Mannan endo-1,4-beta-mannosidase 6 (MAN6), Arabidopsis thaliana

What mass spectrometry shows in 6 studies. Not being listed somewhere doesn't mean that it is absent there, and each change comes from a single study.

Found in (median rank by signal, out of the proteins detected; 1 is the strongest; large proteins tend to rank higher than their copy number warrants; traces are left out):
• leaf: no. 1700 of 4300 (1 study)
• whole plant: no. 5200 of 8400 (2 studies, 4300 to 6000)

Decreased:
• ciaf1-1 mutant vs wild type Col-0 [leaves of mature rosette of Arabidopsis thaliana]: 1.5× (n=2)
• cold acclimation vs non-acclimated [apoplastic cell wall-associated proteins extracted with CaCl2 from rosettes of Arabidopsis thaliana accession Col-0]: 2× (n=4)

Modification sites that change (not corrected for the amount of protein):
• K115 ubiquitination (K-ε-GG) (Q9LZV3): dexamethasone (10 µM, 6 h, VND7 induction) vs mock, in VND7-VP16-GR line [10-day-old Arabidopsis thaliana seedlings]: quantified only in VND7 DEX (n=4)
• K126 ubiquitination (K-ε-GG) (Q9LZV3): dexamethasone (10 µM, 6 h, VND7 induction) vs mock, in VND7-VP16-GR line [10-day-old Arabidopsis thaliana seedlings]: quantified only in VND7 DEX (n=4)
• K206 ubiquitination (K-ε-GG) (Q9LZV3): dexamethasone (10 µM, 6 h, VND7 induction) vs mock, in VND7-VP16-GR line [10-day-old Arabidopsis thaliana seedlings]: quantified only in VND7 DEX (n=4)
• K230 ubiquitination (K-ε-GG) (Q9LZV3): dexamethasone (10 µM, 6 h, VND7 induction) vs mock, in VND7-VP16-GR line [10-day-old Arabidopsis thaliana seedlings]: quantified only in VND7 DEX (n=4)
• K248 ubiquitination (K-ε-GG) (Q9LZV3): dexamethasone (10 µM, 6 h, VND7 induction) vs mock, in VND7-VP16-GR line [10-day-old Arabidopsis thaliana seedlings]: quantified only in VND7 DEX (n=4)